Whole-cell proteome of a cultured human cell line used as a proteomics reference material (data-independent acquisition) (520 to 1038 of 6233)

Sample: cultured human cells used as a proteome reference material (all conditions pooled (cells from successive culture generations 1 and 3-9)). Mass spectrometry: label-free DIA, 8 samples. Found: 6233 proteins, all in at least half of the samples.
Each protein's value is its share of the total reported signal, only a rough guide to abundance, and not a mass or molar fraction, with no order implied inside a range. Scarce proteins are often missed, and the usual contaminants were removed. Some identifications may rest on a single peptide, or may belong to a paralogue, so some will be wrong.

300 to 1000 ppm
ACLY ATP-citrate synthase
ACP1 Low molecular weight phosphotyrosine protein phosphatase
ACTR3 Actin-related protein 3
ADRM1 Proteasomal ubiquitin receptor ADRM1
AIFM1 Apoptosis-inducing factor 1, mitochondrial
AK2 Adenylate kinase 2, mitochondrial
ALDH3A2 Aldehyde dehydrogenase family 3 member A2
ANXA10 Annexin A10
APEX1 DNA repair nuclease/redox regulator APEX1
ATIC Bifunctional purine biosynthesis protein ATIC
ATP5PO ATP synthase peripheral stalk subunit OSCP, mitochondrial
COPB1 Coatomer subunit beta
COPB2 Coatomer subunit beta'
COPG1 Coatomer subunit gamma-1
COX5B Cytochrome c oxidase subunit 5B, mitochondrial
CPT1A Carnitine O-palmitoyltransferase 1, liver isoform
DARS1 Aspartate--tRNA ligase, cytoplasmic
DEK Protein DEK
EHD2 EH domain-containing protein 2
EWSR1 RNA-binding protein EWS
FBL rRNA 2'-O-methyltransferase fibrillarin
FEN1 Flap endonuclease 1
GCN1 Stalled ribosome sensor GCN1
GNB2 Guanine nucleotide-binding protein G(I)/G(S)/G(T) subunit beta-2
HADHA Trifunctional enzyme subunit alpha, mitochondrial
HDLBP Vigilin
HINT1 Adenosine 5'-monophosphoramidase HINT1
HPRT1 Hypoxanthine-guanine phosphoribosyltransferase
MCM2 DNA replication licensing factor MCM2
MET Hepatocyte growth factor receptor
MVP Major vault protein
NAP1L4 Nucleosome assembly protein 1-like 4
PEPD Xaa-Pro dipeptidase
PFN2 Profilin-2
PGRMC1 Membrane-associated progesterone receptor component 1
PLOD3 Multifunctional procollagen lysine hydroxylase and glycosyltransferase LH3
PLP2 Proteolipid protein 2
PRPF19 Pre-mRNA-processing factor 19
PSMA5 Proteasome subunit alpha type-5
PSMB6 Proteasome subunit beta type-6
PSMC5 26S proteasome regulatory subunit 8
PUF60 Poly(U)-binding-splicing factor PUF60
RPS27 Small ribosomal subunit protein eS27
RPS27L Ribosomal protein eS27-like
SCAMP3 Secretory carrier-associated membrane protein 3
SELENOI Ethanolaminephosphotransferase 1
SF3B2 Splicing factor 3B subunit 2
SIPA1 Signal-induced proliferation-associated protein 1
SLC25A12 Electrogenic aspartate/glutamate antiporter SLC25A12, mitochondrial
SNU13 NHP2-like protein 1
SSB Lupus La protein
SSRP1 FACT complex subunit SSRP1
STMN1 Stathmin
TMEM33 Transmembrane protein 33
TOP1 DNA topoisomerase 1
TUBB2A Tubulin beta-2A chain
TUBB4A Tubulin beta-4A chain
TUBB6 Tubulin beta-6 chain
TXNDC17 Thioredoxin domain-containing protein 17
UBE2K Ubiquitin-conjugating enzyme E2 K
UBE2M NEDD8-conjugating enzyme Ubc12
UQCRFS1 Cytochrome b-c1 complex subunit Rieske, mitochondrial
VMA21 Vacuolar ATPase assembly integral membrane protein VMA21
YARS1 Tyrosine--tRNA ligase, cytoplasmic

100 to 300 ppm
ABCC6 ATP-binding cassette sub-family C member 6
ABCE1 ATP-binding cassette sub-family E member 1
ACAT1 Acetyl-CoA acetyltransferase, mitochondrial
ACOT13 Acyl-coenzyme A thioesterase 13
ACOT7 Cytosolic acyl coenzyme A thioester hydrolase
ACSL3 Fatty acid CoA ligase Acsl3
ADAR Double-stranded RNA-specific adenosine deaminase
ADH5 Alcohol dehydrogenase class-3
AFG3L2 Mitochondrial inner membrane m-AAA protease component AFG3L2
AIMP1 Aminoacyl tRNA synthase complex-interacting multifunctional protein 1
AKR1C3 Aldo-keto reductase family 1 member C3
ALCAM CD166 antigen
ALDH18A1 Delta-1-pyrroline-5-carboxylate synthase
ALDH9A1 4-trimethylaminobutyraldehyde dehydrogenase
ANP32E Acidic leucine-rich nuclear phosphoprotein 32 family member E
ANXA7 Annexin A7
API5 Apoptosis inhibitor 5
ARHGAP1 Rho GTPase-activating protein 1
ARHGEF11 Rho guanine nucleotide exchange factor 11
ARL6IP5 PRA1 family protein 3
ARL8A ADP-ribosylation factor-like protein 8A
ARPC1B Actin-related protein 2/3 complex subunit 1B
ARPC2 Actin-related protein 2/3 complex subunit 2
ARPC3 Actin-related protein 2/3 complex subunit 3
ARPC5 Actin-related protein 2/3 complex subunit 5
ATP1B1 Sodium/potassium-transporting ATPase subunit beta-1
ATP5F1C ATP synthase F(1) complex subunit gamma, mitochondrial
ATP5MK ATP synthase F(0) complex subunit k, mitochondrial
ATP5PB ATP synthase peripheral stalk subunit b, mitochondrial
ATP5PD ATP synthase peripheral stalk subunit d, mitochondrial
ATP6V1A V-type proton ATPase catalytic subunit A
BAG2 BAG family molecular chaperone regulator 2
BAZ2A Bromodomain adjacent to zinc finger domain protein 2A
BCLAF1 Bcl-2-associated transcription factor 1
BLVRA Biliverdin reductase A
BSG Basigin
BUB3 Mitotic checkpoint protein BUB3
BZW1 eIF5-mimic protein 2
BZW2 eIF5-mimic protein 1
CA12 Carbonic anhydrase 12
CAD Multifunctional protein CAD
CAPN1 Calpain-1 catalytic subunit
CAPRIN1 Caprin-1
CAPZA2 F-actin-capping protein subunit alpha-2
CARS1 Cysteine--tRNA ligase, cytoplasmic
CAST Calpastatin
CAVIN1 Caveolae-associated protein 1
CD44 CD44 antigen
CDC37 Hsp90 co-chaperone Cdc37
CDC42 Cell division control protein 42 homolog
CDK1 Cyclin-dependent kinase 1
CDV3 Protein CDV3 homolog
CERS2 Ceramide synthase 2
CFAP100 Cilia- and flagella-associated protein 100
CHCHD2 Coiled-coil-helix-coiled-coil-helix domain-containing protein 2
CHCHD3 MICOS complex subunit MIC19
CHP1 Calcineurin B homologous protein 1
CMAS N-acylneuraminate cytidylyltransferase
CMPK1 UMP-CMP kinase
CNPY2 Protein canopy homolog 2
COPZ1 Coatomer subunit zeta-1
CORO1B Coronin-1B
CORO1C Coronin-1C
COX6B1 Cytochrome c oxidase subunit 6B1
CPNE1 Copine-1
CPNE3 Copine-3
CPPED1 Serine/threonine-protein phosphatase CPPED1
CPVL Probable serine carboxypeptidase CPVL
CSNK2A1 Casein kinase II subunit alpha
CSTF2 Cleavage stimulation factor subunit 2
CTNNA1 Catenin alpha-1
CTNND1 Catenin delta-1
CTSA Lysosomal protective protein
CTSZ Cathepsin Z
CTTNBP2NL CTTNBP2 N-terminal-like protein
CYB5R3 NADH-cytochrome b5 reductase 3
CYFIP1 Cytoplasmic FMR1-interacting protein 1
DCTN4 Dynactin subunit 4
DDB1 DNA damage-binding protein 1
DDX1 ATP-dependent RNA helicase DDX1
DDX17 Probable ATP-dependent RNA helicase DDX17
DDX21 Nucleolar RNA helicase 2
DDX6 Probable ATP-dependent RNA helicase DDX6
DECR1 2,4-dienoyl-CoA reductase [(3E)-enoyl-CoA-producing], mitochondrial
DENR Density-regulated protein
DHCR24 Delta(24)-sterol reductase
DHCR7 7-dehydrocholesterol reductase
DHX15 ATP-dependent RNA helicase DHX15
DIABLO Diablo IAP-binding mitochondrial protein
DLST Dihydrolipoyllysine-residue succinyltransferase component of 2-oxoglutarate dehydrogenase complex, mitochondrial
DNAH10 Dynein axonemal heavy chain 10
DNAJA1 DnaJ homolog subfamily A member 1
DNM1L Dynamin-1-like protein
DPM1 Dolichol-phosphate mannosyltransferase subunit 1
DPP4 Dipeptidyl peptidase 4
DPY30 Protein dpy-30 homolog
DPYSL2 Dihydropyrimidinase-related protein 2
DYNC1H1 Cytoplasmic dynein 1 heavy chain 1
DYNC1I2 Cytoplasmic dynein 1 intermediate chain 2
DYNLL1 Dynein light chain 1, cytoplasmic
DYNLRB1 Dynein light chain roadblock-type 1
EBP 3-beta-hydroxysteroid-Delta(8),Delta(7)-isomerase
ECHS1 Enoyl-CoA hydratase, mitochondrial
ECI1 Enoyl-CoA delta isomerase 1, mitochondrial
EDF1 Endothelial differentiation-related factor 1
EFHD2 EF-hand domain-containing protein D2
EHD1 EH domain-containing protein 1
EHD3 EH domain-containing protein 3
EHD4 EH domain-containing protein 4
EIF1B Eukaryotic translation initiation factor 1b
EIF3B Eukaryotic translation initiation factor 3 subunit B
EIF3C Eukaryotic translation initiation factor 3 subunit C
EIF3D Eukaryotic translation initiation factor 3 subunit D
EIF3E Eukaryotic translation initiation factor 3 subunit E
EIF3F Eukaryotic translation initiation factor 3 subunit F
EIF3G Eukaryotic translation initiation factor 3 subunit G
EIF3H Eukaryotic translation initiation factor 3 subunit H
EIF3I Eukaryotic translation initiation factor 3 subunit I
EIF3J Eukaryotic translation initiation factor 3 subunit J
EIF3K Eukaryotic translation initiation factor 3 subunit K
EIF3L Eukaryotic translation initiation factor 3 subunit L
EIF4E Eukaryotic translation initiation factor 4E
EIF4G2 Eukaryotic translation initiation factor 4 gamma 2
EIF5B Eukaryotic translation initiation factor 5B
EMD Emerin
EML4 Echinoderm microtubule-associated protein-like 4
ENSA Alpha-endosulfine
EPDR1 Mammalian ependymin-related protein 1
ERCC8 DNA excision repair protein ERCC-8
ERO1A ERO1-like protein alpha
ERP44 Endoplasmic reticulum resident protein 44
ESYT1 Extended synaptotagmin-1
FARSA Phenylalanine--tRNA ligase alpha subunit
FDPS Farnesyl pyrophosphate synthase
FH Fumarate hydratase, mitochondrial
FKBP3 Peptidyl-prolyl cis-trans isomerase FKBP3
FLNC Filamin-C
FN1 Fibronectin
FSCN1 Fascin
FTH1 Ferritin heavy chain
FUBP3 Far upstream element-binding protein 3
G3BP1 Ras GTPase-activating protein-binding protein 1
GART Trifunctional purine biosynthetic protein adenosine-3
GCLC Glutamate--cysteine ligase catalytic subunit
GDI1 Rab GDP dissociation inhibitor alpha
GET3 ATPase GET3
GFM1 Elongation factor G, mitochondrial
GLO1 Lactoylglutathione lyase
GLOD4 Glyoxalase domain-containing protein 4
GLRX3 Glutaredoxin-3
GMPS GMP synthase [glutamine-hydrolyzing]
GNA13 Guanine nucleotide-binding protein subunit alpha-13
GNAI2 Guanine nucleotide-binding protein G(i) subunit alpha-2
GNPDA1 Glucosamine-6-phosphate deaminase 1
GPD2 Glycerol-3-phosphate dehydrogenase, mitochondrial
GRPEL1 GrpE protein homolog 1, mitochondrial
GSPT1 Eukaryotic peptide chain release factor GTP-binding subunit ERF3A
GSPT2 Eukaryotic peptide chain release factor GTP-binding subunit ERF3B
GSS Glutathione synthetase
GSTM3 Glutathione S-transferase Mu 3
GTF2I General transcription factor II-I
GYG1 Glycogenin-1
H1-0 Histone H1.0
H1-10 Histone H1.10
H1-3 Histone H1.3
HACD3 Very-long-chain (3R)-3-hydroxyacyl-CoA dehydratase 3
HARS1 Histidine--tRNA ligase, cytoplasmic
HEXA Beta-hexosaminidase subunit alpha
HIBADH 3-hydroxyisobutyrate dehydrogenase, mitochondrial
HIGD1A HIG1 domain family member 1A, mitochondrial
HIGD2A HIG1 domain family member 2A, mitochondrial
HKDC1 Hexokinase HKDC1
HLA-A HLA class I histocompatibility antigen, A alpha chain
HMGN2 Non-histone chromosomal protein HMG-17
HMOX1 Heme oxygenase 1
HNRNPUL2 Heterogeneous nuclear ribonucleoprotein U-like protein 2
HSD17B4 Peroxisomal multifunctional enzyme type 2
HUWE1 E3 ubiquitin-protein ligase HUWE1
IARS1 Isoleucine--tRNA ligase, cytoplasmic
IARS2 Isoleucine--tRNA ligase, mitochondrial
ICAM1 Intercellular adhesion molecule 1
IDH3A Isocitrate dehydrogenase [NAD] subunit alpha, mitochondrial
IFITM3 Interferon-induced transmembrane protein 3
IGF2BP3 Insulin-like growth factor 2 mRNA-binding protein 3
IGF2R Cation-independent mannose-6-phosphate receptor
IMMT MICOS complex subunit MIC60
IMPA1 Inositol monophosphatase 1
IMPDH2 Inosine-5'-monophosphate dehydrogenase 2
IPO5 Importin-5
ITGB1 Integrin beta-1
ITPA Inosine triphosphate pyrophosphatase
JPT1 Jupiter microtubule associated homolog 1
JPT2 Jupiter microtubule associated homolog 2
KARS1 Lysine--tRNA ligase
KHDRBS1 KH domain-containing, RNA-binding, signal transduction-associated protein 1
KIDINS220 Kinase D-interacting substrate of 220 kDa
KYNU Kynureninase
LAMP1 Lysosome-associated membrane glycoprotein 1
LARS1 Leucine--tRNA ligase, cytoplasmic
LBR Delta(14)-sterol reductase LBR
LETM1 Mitochondrial proton/calcium exchanger protein
LIMA1 LIM domain and actin-binding protein 1
LMAN1 Protein ERGIC-53
LRRFIP2 Leucine-rich repeat flightless-interacting protein 2
LSM3 U6 snRNA-associated Sm-like protein LSm3
LSM5 U6 snRNA-associated Sm-like protein LSm5
LTA4H Leukotriene A-4 hydrolase
LUC7L2 Putative RNA-binding protein Luc7-like 2
LYPLA1 Acyl-protein thioesterase 1
MAGOHB Protein mago nashi homolog 2
MAP4 Microtubule-associated protein 4
MAPK1 Mitogen-activated protein kinase 1
MAPK1IP1L MAPK-interacting and spindle-stabilizing protein-like
MARS1 Methionine--tRNA ligase, cytoplasmic
MAT2A S-adenosylmethionine synthase isoform type-2
MATR3 Matrin-3
MCM4 DNA replication licensing factor MCM4
MCM5 DNA replication licensing factor MCM5
MCM6 DNA replication licensing factor MCM6
MCM7 DNA replication licensing factor MCM7
MCTS1 Malignant T-cell-amplified sequence 1
ME1 NADP-dependent malic enzyme
MEMO1 Protein MEMO1
MOGS Mannosyl-oligosaccharide glucosidase
MRTO4 mRNA turnover protein 4 homolog
MT-CO2 Cytochrome c oxidase subunit 2
MTA2 Metastasis-associated protein MTA2
MTCH2 Mitochondrial carrier homolog 2
MYADM Myeloid-associated differentiation marker
MYBBP1A Myb-binding protein 1A
MYG1 MYG1 exonuclease
MYO1C Unconventional myosin-Ic
MYOF Myoferlin
NANS N-acetylneuraminate-9-phosphate synthase
NAPA Alpha-soluble NSF attachment protein
NDUFB11 NADH dehydrogenase [ubiquinone] 1 beta subcomplex subunit 11, mitochondrial
NKRF NF-kappa-B-repressing factor
NMT1 Glycylpeptide N-tetradecanoyltransferase 1
NOP2 28S rRNA (cytosine(4447)-C(5))-methyltransferase
NOP56 Nucleolar protein 56
NPEPPS Puromycin-sensitive aminopeptidase
NPLOC4 Nuclear protein localization protein 4 homolog
NSDHL Sterol-4-alpha-carboxylate 3-dehydrogenase, decarboxylating
NSF Vesicle-fusing ATPase
NSFL1C NSFL1 cofactor p47
NT5E 5'-nucleotidase
NUDC Nuclear migration protein nudC
NUDT21 Cleavage and polyadenylation specificity factor subunit 5
NUP153 Nuclear pore complex protein Nup153
NUP210 Nuclear pore membrane glycoprotein 210
NUTF2 Nuclear transport factor 2
OLA1 Obg-like ATPase 1
OTUB1 Ubiquitin thioesterase OTUB1
PABPC4 Polyadenylate-binding protein 4
PABPN1 Polyadenylate-binding protein 2
PACSIN2 Protein kinase C and casein kinase substrate in neurons protein 2
PAFAH1B1 Platelet-activating factor acetylhydrolase IB subunit beta
PARP1 Poly [ADP-ribose] polymerase 1
PBDC1 Protein PBDC1
PC Pyruvate carboxylase, mitochondrial
PCBD1 Pterin-4-alpha-carbinolamine dehydratase
PDAP1 28 kDa heat- and acid-stable phosphoprotein
PDCD5 Programmed cell death protein 5
PDCD6 Programmed cell death protein 6
PDCD6IP Programmed cell death 6-interacting protein
PDHA1 Pyruvate dehydrogenase E1 component subunit alpha, somatic form, mitochondrial
PDLIM1 PDZ and LIM domain protein 1
PFDN2 Prefoldin subunit 2
PFDN6 Prefoldin subunit 6
PGLS 6-phosphogluconolactonase
PGRMC2 Membrane-associated progesterone receptor component 2
PLEKHA5 Pleckstrin homology domain-containing family A member 5
PLIN3 Perilipin-3
PLS1 Plastin-1
PMPCA Mitochondrial-processing peptidase subunit alpha
PNP Purine nucleoside phosphorylase
PON2 Serum paraoxonase/arylesterase 2
POP1 Ribonucleases P/MRP protein subunit POP1
POTEF POTE ankyrin domain family member F
PPA1 Inorganic pyrophosphatase
PPA2 Inorganic pyrophosphatase 2, mitochondrial
PPP1CA Serine/threonine-protein phosphatase PP1-alpha catalytic subunit
PPP1CB Serine/threonine-protein phosphatase PP1-beta catalytic subunit
PPP2CB Serine/threonine-protein phosphatase 2A catalytic subunit beta isoform
PPP2R1A Serine/threonine-protein phosphatase 2A 65 kDa regulatory subunit A alpha isoform
PRDX2 Peroxiredoxin-2
PRMT5 Protein arginine N-methyltransferase 5
PRPF8 Pre-mRNA-processing-splicing factor 8
PRPS1 Ribose-phosphate pyrophosphokinase 1
PSAT1 Phosphoserine aminotransferase
PSMA2 Proteasome subunit alpha type-2
PSMA3 Proteasome subunit alpha type-3
PSMB3 Proteasome subunit beta type-3
PSMB4 Proteasome subunit beta type-4
PSMB5 Proteasome subunit beta type-5
PSMB7 Proteasome subunit beta type-7
PSMC1 26S proteasome regulatory subunit 4
PSMC2 26S proteasome regulatory subunit 7
PSMC4 26S proteasome regulatory subunit 6B
PSMC6 26S proteasome regulatory subunit 10B
PSMD1 26S proteasome non-ATPase regulatory subunit 1
PSMD11 26S proteasome non-ATPase regulatory subunit 11
PSMD12 26S proteasome non-ATPase regulatory subunit 12
PSMD13 26S proteasome non-ATPase regulatory subunit 13
PSMD14 26S proteasome non-ATPase regulatory subunit 14
PSMD2 26S proteasome non-ATPase regulatory subunit 2
PSMD5 26S proteasome non-ATPase regulatory subunit 5
PSMD6 26S proteasome non-ATPase regulatory subunit 6
PSMD7 26S proteasome non-ATPase regulatory subunit 7
PSME2 Proteasome activator complex subunit 2
PSME3 Proteasome activator complex subunit 3
PSPH Phosphoserine phosphatase
PTPN1 Tyrosine-protein phosphatase non-receptor type 1
PXN Paxillin
RAB10 Ras-related protein Rab-10
RAB13 Ras-related protein Rab-13
RAB14 Ras-related protein Rab-14
RAB1A Ras-related protein Rab-1A
RAB4B Ras-related protein Rab-4B
RAB6A Ras-related protein Rab-6A
RAD23B UV excision repair protein RAD23 homolog B
RANGAP1 Ran GTPase-activating protein 1
RARS1 Arginine--tRNA ligase, cytoplasmic
RBBP4 Histone-binding protein RBBP4
RBM14 RNA-binding protein 14
RBM3 RNA-binding protein 3
RBM39 RNA-binding protein 39
RCC1 Regulator of chromosome condensation
RCC2 Protein RCC2
RHOA Transforming protein RhoA
RIDA 2-iminobutanoate/2-iminopropanoate deaminase
RNF213 E3 ubiquitin-protein ligase RNF213
RNPS1 RNA-binding protein with serine-rich domain 1
RPA1 Replication protein A 70 kDa DNA-binding subunit
RPL21 Large ribosomal subunit protein eL21
RPL32 Large ribosomal subunit protein eL32
RPL36A Large ribosomal subunit protein eL42
RPL38 Large ribosomal subunit protein eL38
RPS15 Small ribosomal subunit protein uS19
RRBP1 Ribosome-binding protein 1
RTCB RNA-splicing ligase RtcB homolog
RUVBL2 RuvB-like 2
S100A3 Protein S100-A3
SAE1 SUMO-activating enzyme subunit 1
SAMM50 Sorting and assembly machinery component 50 homolog
SARNP SAP domain-containing ribonucleoprotein
SCP2 Sterol carrier protein 2
SDHA Succinate dehydrogenase [ubiquinone] flavoprotein subunit, mitochondrial
SEC22B Vesicle-trafficking protein SEC22b
SEC61A1 Protein transport protein Sec61 subunit alpha isoform 1
SEC61B Protein transport protein Sec61 subunit beta
SEPTIN7 Septin-7
SERPINB1 Leukocyte elastase inhibitor
SERPINB6 Serpin B6
SF1 Splicing factor 1
SF3A1 Splicing factor 3A subunit 1
SF3A3 Splicing factor 3A subunit 3
SF3B3 Splicing factor 3B subunit 3
SFN 14-3-3 protein sigma
SFXN1 Sideroflexin-1
SH3BGRL3 SH3 domain-binding glutamic acid-rich-like protein 3
SKP1 S-phase kinase-associated protein 1
SLC25A1 Tricarboxylate transport protein, mitochondrial
SLC25A10 Mitochondrial dicarboxylate carrier
SLC25A11 Mitochondrial 2-oxoglutarate/malate carrier protein
SLC25A4 ADP/ATP translocase 1
SLC39A1 Zinc transporter ZIP1
SLC3A2 Amino acid transporter heavy chain SLC3A2
SNCG Gamma-synuclein
SNRPA U1 small nuclear ribonucleoprotein A
SNRPA1 U2 small nuclear ribonucleoprotein A'
SNRPB Small nuclear ribonucleoprotein-associated proteins B and B'
SNRPD1 Small nuclear ribonucleoprotein Sm D1
SNRPE Small nuclear ribonucleoprotein E
SNRPF Small nuclear ribonucleoprotein F
SNRPGP15/SNRPG Putative small nuclear ribonucleoprotein G-like protein 15
SNX3 Sorting nexin-3
SOD2 Superoxide dismutase [Mn], mitochondrial
SORD Sorbitol dehydrogenase
SPR Sepiapterin reductase
SRM Spermidine synthase
SRP14 Signal recognition particle 14 kDa protein
SRP68 Signal recognition particle subunit SRP68
SRRM2 Serine/arginine repetitive matrix protein 2
SSR1 Translocon-associated protein subunit alpha
SSR3 Translocon-associated protein subunit gamma
STAU1 Double-stranded RNA-binding protein Staufen homolog 1
STOML2 Stomatin-like protein 2, mitochondrial
STRAP Serine-threonine kinase receptor-associated protein
STT3A Dolichyl-diphosphooligosaccharide--protein glycosyltransferase subunit STT3A
STT3B Dolichyl-diphosphooligosaccharide--protein glycosyltransferase subunit STT3B
SUCLG2 Succinate--CoA ligase [GDP-forming] subunit beta, mitochondrial
SULT1C2 Sulfotransferase 1C2
SUMO3 Small ubiquitin-related modifier 3
SUPT16H FACT complex subunit SPT16
SURF4 Surfeit locus protein 4
SWAP70 Switch-associated protein 70
SYMPK Symplekin
SYNGR2 Synaptogyrin-2
TBCA Tubulin-specific chaperone A
TBCB Tubulin-folding cofactor B
TCEA1 Transcription elongation factor A protein 1
TFG Protein TFG
THADA tRNA (32-2'-O)-methyltransferase regulator THADA
TIMM50 Mitochondrial import inner membrane translocase subunit TIM50
TLN1 Talin-1
TMCO1 Calcium load-activated calcium channel
TMEM258 Dolichyl-diphosphooligosaccharide--protein glycosyltransferase subunit TMEM258
TMEM43 Transmembrane protein 43
TNPO1 Transportin-1
TOMM20 Mitochondrial import receptor subunit TOM20 homolog
TOMM5 Mitochondrial import receptor subunit TOM5 homolog
TOMM70 Mitochondrial import receptor subunit TOM70
TOP2A DNA topoisomerase 2-alpha
TPD52 Tumor protein D52
TPT1 Translationally-controlled tumor protein
TRA2B Transformer-2 protein homolog beta
TRAP1 Heat shock protein 75 kDa, mitochondrial
TRIM25 E3 ubiquitin/ISG15 ligase TRIM25
TSN Translin
TSPO Translocator protein
TTLL12 Tubulin--tyrosine ligase-like protein 12
TUBA4A Tubulin alpha-4A chain
TUBAL3 Tubulin alpha chain-like 3
TXNDC5 Thioredoxin domain-containing protein 5
TXNL1 Thioredoxin-like protein 1
TXNRD2 Thioredoxin reductase 2, mitochondrial
U2AF2 Splicing factor U2AF 65 kDa subunit
U2SURP U2 snRNP-associated SURP motif-containing protein
UBA2 SUMO-activating enzyme subunit 2
UBAP2L Ubiquitin-associated protein 2-like
UBE2D3/UBE2D2 Ubiquitin-conjugating enzyme E2 D3
UBE2V2 Ubiquitin-conjugating enzyme E2 variant 2
UBQLN1 Ubiquilin-1
UBR4 E3 ubiquitin-protein ligase UBR4
UBXN1 UBX domain-containing protein 1
UFD1 Ubiquitin recognition factor in ER-associated degradation protein 1
UGT1A10 UDP-glucuronosyltransferase 1A10
UQCRB Cytochrome b-c1 complex subunit 7
UQCRC2 Cytochrome b-c1 complex subunit 2, mitochondrial
USP14 Ubiquitin carboxyl-terminal hydrolase 14
USP5 Ubiquitin carboxyl-terminal hydrolase 5
VARS1 Valine--tRNA ligase
VASP Vasodilator-stimulated phosphoprotein
VCL Vinculin
VDAC3 Non-selective voltage-gated ion channel VDAC3
VPS26A Vacuolar protein sorting-associated protein 26A
VPS29 Vacuolar protein sorting-associated protein 29
VPS35 Vacuolar protein sorting-associated protein 35
VPS39 Vam6/Vps39-like protein
VTA1 Vacuolar protein sorting-associated protein VTA1 homolog
WDR11 WD repeat-containing protein 11
XPOT Exportin-T
XRN2 5'-3' exoribonuclease 2
ZNF207 BUB3-interacting and GLEBS motif-containing protein ZNF207